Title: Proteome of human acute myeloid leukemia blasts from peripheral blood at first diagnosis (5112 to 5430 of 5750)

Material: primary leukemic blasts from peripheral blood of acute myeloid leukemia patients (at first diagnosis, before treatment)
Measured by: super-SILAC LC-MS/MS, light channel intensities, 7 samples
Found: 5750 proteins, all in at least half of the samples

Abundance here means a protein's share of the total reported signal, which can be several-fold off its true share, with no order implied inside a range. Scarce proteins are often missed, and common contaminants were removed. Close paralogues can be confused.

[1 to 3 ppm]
ACSM3 [Q53FZ2]
AFG1L [Q8WV93]
AGMAT [Q9BSE5]
AHCYL2 [Q96HN2]
AK6 [Q9Y3D8]
ANKS1A [Q92625]
AP5S1 [Q9NUS5]
APOBEC3F [Q8IUX4]
APP [P05067]
ARFIP2 [P53365]
ARHGAP26 [Q9UNA1]
ARHGAP6 [O43182]
ARL14EP [Q8N8R7]
ARRDC1 [Q8N5I2]
ASCC1 [Q8N9N2]
ATAD3B [Q5T9A4]
B3GLCT [Q6Y288]
B3GNT2 [Q9NY97]
BAD [Q92934]
BAP1 [Q92560]
BCL11A [Q9H165]
BCL7A [Q4VC05]
BNIP2 [Q12982]
BTN3A2 [P78410]
C19orf25 [Q9UFG5]
C2CD2L [O14523]
C8orf33 [Q9H7E9]
CANT1 [Q8WVQ1]
CAPN7 [Q9Y6W3]
CARMIL2 [Q6F5E8]
CASS4 [Q9NQ75]
CCDC61 [Q9Y6R9]
CCDC88A [Q3V6T2]
CCDC91 [Q7Z6B0]
CCM2 [Q9BSQ5]
CCNT2 [O60583]
CCR1 [P32246]
CD99L2 [Q8TCZ2]
CEBPD [P49716]
CEP128 [Q6ZU80]
CEP57 [Q86XR8]
CEP63 [Q96MT8]
CGAS [Q8N884]
CHAF1A [Q13111]
CHAF1B [Q13112]
CHCHD6 [Q9BRQ6]
CHCHD7 [Q9BUK0]
CHI3L1 [P36222]
CHST13 [Q8NET6]
CLN3 [Q13286]
CNTN1 [Q12860]
CYB5R4 [Q7L1T6]
CYTH3 [O43739]
DCAF16 [Q9NXF7]
DENND4C [Q5VZ89]
DGCR8 [Q8WYQ5]
DNAJB12 [Q9NXW2]
DNM1 [Q05193]
DRAM2 [Q6UX65]
E2F3 [O00716]
EBAG9 [O00559]
EIF1AD [Q8N9N8]
ELF2 [Q15723]
ERCC4 [Q92889]
ESRRA/ESRRB [P11474]
ETFRF1 [Q6IPR1]
FAM118B [Q9BPY3]
FAM120B [Q96EK7]
FANCD2 [Q9BXW9]
FCHO1 [O14526]
FCHO2 [Q0JRZ9]
FPGT [O14772]
FRA10AC1 [Q70Z53]
GALE [Q14376]
GALNT6 [Q8NCL4]
GASK1B [Q6UWH4]
GATA2 [P23769]
GATAD1 [Q8WUU5]
GEMIN6 [Q8WXD5]
GFI1 [Q99684]
GMEB2 [Q9UKD1]
GNAI1 [P63096]
GOLGA8N/GOLGA8O/GOLGA8R [F8WBI6]
GPA33 [Q99795]
GPAT4 [Q86UL3]
GPATCH1 [Q9BRR8]
GPN3 [Q9UHW5]
GPT2 [Q8TD30]
GTF2H3 [Q13889]
GTF2H4 [Q92759]
GTPBP3 [Q969Y2]
HAUS3 [Q68CZ6]
HDDC3 [Q8N4P3]
HECTD4 [Q9Y4D8]
HIVEP3 [Q5T1R4]
HMGN3 [Q15651]
HPF1 [Q9NWY4]
HPGDS [O60760]
HS1BP3 [Q53T59]
HSCB [Q8IWL3]
HYPK [Q9NX55]
IGLL1 [P15814]
IL17RA [Q96F46]
IL2RG [P31785]
IREB2 [P48200]
IRF9 [Q00978]
ISG20L2 [Q9H9L3]
KAT5 [Q92993]
KATNA1 [O75449]
KDM2B [Q8NHM5]
KDM4A [O75164]
KDM5C [P41229]
KEAP1 [Q14145]
KIAA1143 [Q96AT1]
KXD1 [Q9BQD3]
LCMT1 [Q9UIC8]
LRCH1 [Q9Y2L9]
LRRC14 [Q15048]
LY86 [O95711]
MADD [Q8WXG6]
MAFK [O60675]
MAP3K11 [Q16584]
MAP4K1 [Q92918]
MAP7 [Q14244]
MAP7D3 [Q8IWC1]
MAPK8 [P45983]
MBOAT1 [Q6ZNC8]
MDP1 [Q86V88]
MELK [Q14680]
MEST [Q5EB52]
METTL1 [Q9UBP6]
METTL16 [Q86W50]
MICAL2 [O94851]
MIEF1 [Q9NQG6]
MNT [Q99583]
MOCS3 [O95396]
MPRIP [Q6WCQ1]
MRM2 [Q9UI43]
MSMO1 [Q15800]
MSRB3 [Q8IXL7]
MTMR12 [Q9C0I1]
MYB [P10242]
NAA16 [Q6N069]
NADK [O95544]
NCDN [Q9UBB6]
NCOA2 [Q15596]
NFKB2 [Q00653]
NFRKB [Q6P4R8]
NFXL1 [Q6ZNB6]
NR1H2/NR1H3 [P55055]
NSRP1 [Q9H0G5]
OGFOD3 [Q6PK18]
Immunoglobulin alpha-2 heavy chain (P0DOX2)
PARG [Q86W56]
PARP16 [Q8N5Y8]
PFKFB3 [Q16875]
PHF10 [Q8WUB8]
PHKG2 [P15735]
PI4K2A [Q9BTU6]
PINX1/SOX7 [Q96BK5]
PIR [O00625]
PLCE1 [Q9P212]
PMS2 [P54278]
POGK [Q9P215]
POLE [Q07864]
POT1 [Q9NUX5]
PPFIA1/PPFIA2 [Q13136]
PROS1 [P07225]
PTCD1 [O75127]
PTGR2 [Q8N8N7]
QPCTL [Q9NXS2]
RABEPK [Q7Z6M1]
RAD54L2 [Q9Y4B4]
RAD9A [Q99638]
RAI1 [Q7Z5J4]
RANBP6 [O60518]
RAPGEF6 [Q8TEU7]
RERE [Q9P2R6]
RICTOR [Q6R327]
RIGI [O95786]
RIPK3 [Q9Y572]
RIPOR2 [Q9Y4F9]
RLF [Q13129]
RNF169 [Q8NCN4]
RNF5 [Q99942]
RPAP1 [Q9BWH6]
RRP36 [Q96EU6]
RSBN1L [Q6PCB5]
RTTN [Q86VV8]
RWDD1 [Q9H446]
SCD [O00767]
SEMA4A [Q9H3S1]
SERINC3 [Q13530]
SFXN5 [Q8TD22]
SIRT6 [Q8N6T7]
SLC12A7 [Q9Y666]
SLC25A30 [Q5SVS4]
SLC25A36 [Q96CQ1]
SLC29A3 [Q9BZD2]
SLC35F2 [Q8IXU6]
SLC39A14 [Q15043]
SLC4A7 [Q9Y6M7]
SLC67A1 [Q96BI1]
SLC7A1 [P30825]
SLC8B1 [Q6J4K2]
SLC9A9 [Q8IVB4]
SLIT1 [O75093]
SMYD3 [Q9H7B4]
SNX4 [O95219]
SP3 [Q02447]
SPATS2L [Q9NUQ6]
SPC24 [Q8NBT2]
SPECC1L [Q69YQ0]
SRF [P11831]
SSNA1 [O43805]
ST3GAL1 [Q11201]
ST3GAL4 [Q11206]
STBD1 [O95210]
SUPT20H [Q8NEM7]
TAF6L [Q9Y6J9]
TAGAP [Q8N103]
TAOK1 [Q7L7X3]
TBC1D10C [Q8IV04]
TBC1D2B [Q9UPU7]
TEFM [Q96QE5]
TENT4B [Q8NDF8]
TEP1 [Q99973]
TEX2 [Q8IWB9]
TEX30 [Q5JUR7]
TFB1M [Q8WVM0]
THUMPD3 [Q9BV44]
TINF2 [Q9BSI4]
TLK1 [Q9UKI8]
TMEM68 [Q96MH6]
TNIP2 [Q8NFZ5]
TNKS1BP1 [Q9C0C2]
TNS3 [Q68CZ2]
TOR3A [Q9H497]
TRADD [Q15628]
TRAF6 [Q9Y4K3]
TRIM14 [Q14142]
TRPT1 [Q86TN4]
TSC2 [P49815]
TTC17 [Q96AE7]
TTC33 [Q6PID6]
TTC4 [O95801]
TTC7B [Q86TV6]
TTI2 [Q6NXR4]
TWNK [Q96RR1]
TWSG1 [Q9GZX9]
TYW1/TYW1B [Q9NV66]
UBE2Q1 [Q7Z7E8]
UBIAD1 [Q9Y5Z9]
UBL7 [Q96S82]
UBP1 [Q9NZI7]
UNK [Q9C0B0]
UQCC3 [Q6UW78]
USP22/USP27X [Q9UPT9]
USP36 [Q9P275]
USP40 [Q9NVE5]
VMA12 [Q8N511]
VPS50 [Q96JG6]
WDR7 [Q9Y4E6]
WRN [Q14191]
XPA [P23025]
XXYLT1 [Q8NBI6]
YES1 [P07947]
YY1AP1/GON4L [Q9H869]
ZC4H2 [Q9NQZ6]
ZDHHC13 [Q8IUH4]
ZER1 [Q7Z7L7]
ZFAND2B [Q8WV99]
ZFP36L2 [P47974]
ZNF281 [Q9Y2X9]
ZNF318 [Q5VUA4]
ZNF768 [Q9H5H4]
ZNF800 [Q2TB10]
ZNF845 [Q96IR2]
ZNFX1 [Q9P2E3]
ZNG1A/ZNG1C/ZNG1B/… [Q9BRT8]
ZYG11B [Q9C0D3]

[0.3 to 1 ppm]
AUH [Q13825]
BNIP3L [O60238]
CABIN1 [Q9Y6J0]
COA1 [Q9GZY4]
COL6A3 [P12111]
CSNK1E [P49674]
DDHD1 [Q8NEL9]
DLG1 [Q12959]
ECD [O95905]
FBXL12 [Q9NXK8]
FIG4 [Q92562]
GTSF1 [Q8WW33]
IL3RA [P26951]
IRS2 [Q9Y4H2]
JUNB [P17275]
MASP1 [P48740]
MED13L [Q71F56]
METTL15/METTL15P1 [A6NJ78]
MX1 [P20591]
NCKIPSD [Q9NZQ3]
NID2 [Q14112]
NUDT8 [Q8WV74]
PDSS2 [Q86YH6]
PGS1 [Q32NB8]
PIK3C2A [O00443]
PLXNC1 [O60486]
PRMT9 [Q6P2P2]
RAB43 [Q86YS6]
RANGRF [Q9HD47]
SLX9 [Q9NSI2]
SMDT1 [Q9H4I9]
TLE5 [Q08117]
TRIM27 [P14373]
TRUB2 [O95900]
UNG [P13051]
WDR83 [Q9BRX9]
ZC3H7B [Q9UGR2]
ZNF521 [Q96K83]